== K48-linked tetraubiquitin versus monoubiquitin pull-downs from Arabidopsis thaliana leaves after Pseudomonas syringae pv. maculicola infection ==

Rosette leaves of four-week-old Arabidopsis plants were harvested 24 h after inoculation with the bacterial pathogen Pseudomonas syringae pv. maculicola ES4326. Leaf extracts were incubated with beads carrying K48-linked tetraubiquitin, or monoubiquitin as a control, to capture proteins that bind ubiquitin chains. K48-linked chains are the classic signal that sends proteins to the 26S proteasome for degradation.

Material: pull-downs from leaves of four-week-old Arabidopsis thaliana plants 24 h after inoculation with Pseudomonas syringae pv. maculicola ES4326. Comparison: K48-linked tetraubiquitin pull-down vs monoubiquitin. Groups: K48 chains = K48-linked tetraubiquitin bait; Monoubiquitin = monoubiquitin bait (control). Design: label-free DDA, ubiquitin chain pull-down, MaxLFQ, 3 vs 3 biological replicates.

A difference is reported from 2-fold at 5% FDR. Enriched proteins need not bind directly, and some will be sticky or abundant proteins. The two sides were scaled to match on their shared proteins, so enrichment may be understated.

Of 981 proteins tested, 44 were enriched.

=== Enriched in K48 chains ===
Gene,Name,Factor
RICE1,Protein RISC-INTERACTING CLEARING 3'-5' EXORIBONUCLEASE 1,20×
At3g18860,Transducin family protein / WD-40 repeat family protein,18×
NSP1,Thiohydroximate-O-sulfate sulfur/sulfate-lyase (nitrile-forming) NSP1,7.4×
NSP4,Thiohydroximate-O-sulfate sulfur/sulfate-lyase (nitrile-forming) NSP4,5.7×
CAT1,Catalase-1,5.1×
RDL2,Probable cysteine protease RDL2,4.9×
PUX7,Plant UBX domain-containing protein 7,4.6×
CAT2,Catalase-2,4.3×
CAT3,Catalase-3,4×
SBE2.1,"1,4-alpha-glucan-branching enzyme 2-1, chloroplastic/amyloplastic",3.7×
At3g18500,DNAse I-like superfamily protein,3.5×
DRT112,"Plastocyanin major isoform, chloroplastic",3.2×
At1g29670,GDSL esterase/lipase At1g29670,3.2×
At3g07010,Probable pectate lyase 8,3.1×
PSBQ1,"Oxygen-evolving enhancer protein 3-1, chloroplastic",3.1×
SKS4,At4g22010,3×
RBP45B,Polyadenylate-binding protein RBP45B,2.9×
RH6,DEAD-box ATP-dependent RNA helicase 6,2.8×
CSP2,Cold shock protein 2,2.8×
NTF2B,Nuclear transport factor 2B,2.7×
UBP12,Ubiquitin C-terminal hydrolase 12,2.4×
NSP5,Thiohydroximate-O-sulfate sulfur/sulfate-lyase (nitrile-forming) NSP5,2.3×
At3g28220,AT3g28220/T19D11_3,2.3×
At5g27710,At5g27710,2.3×
TRX5,Thioredoxin H5,2.2×
DDI1,Protein DNA-DAMAGE INDUCIBLE 1,2.2×
TAF15B,Transcription initiation factor TFIID subunit 15b,2.2×
BXL1,Beta-D-xylosidase 1,2.2×
RPN10,26S proteasome non-ATPase regulatory subunit 4 homolog,2.2×
EXL4,Protein EXORDIUM-like 4,2.1×
SAM1,S-adenosylmethionine synthase 1,2.1×
CBSX2,"CBS domain-containing protein CBSX2, chloroplastic",2.1×
RH37,DEAD-box ATP-dependent RNA helicase 37,2.1×
SAM2,S-adenosylmethionine synthase 2,2×
SDH1-1,"Succinate dehydrogenase [ubiquinone] flavoprotein subunit 1, mitochondrial",2×
ASPG1,Protein ASPARTIC PROTEASE IN GUARD CELL 1,2×

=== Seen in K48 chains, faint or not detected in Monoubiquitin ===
Symbol,Description,Replicates detected
RICE2,Protein RISC-INTERACTING CLEARING 3'-5' EXORIBONUCLEASE 2,3/3
At3g01560,"Proline-rich receptor-like kinase, putative (DUF1421)",3/3
At5g14540,AT5G14540 protein,3/3
F9K21.30,ClpC-like protein,3/3
At2g25970,F17H15.1/F17H15.1,3/3
At5g42850,Thioredoxin-like protein Clot,3/3
RBP45A,Polyadenylate-binding protein RBP45A,3/3
At1g43690,At1g43690/F2J6_4,3/3

Proteins with known ubiquitin-binding or ubiquitin-processing roles are enriched by the chain bait, including the proteasome ubiquitin receptor RPN10, the shuttle factor DDI1, PUX7 and the deubiquitinase UBP12. Catalases and the exonucleases RICE1 and RICE2 are also among the strongest hits. Linear (M1) chains enrich largely the same proteins, so this list reflects polyubiquitin binding in general more than K48 linkage specifically.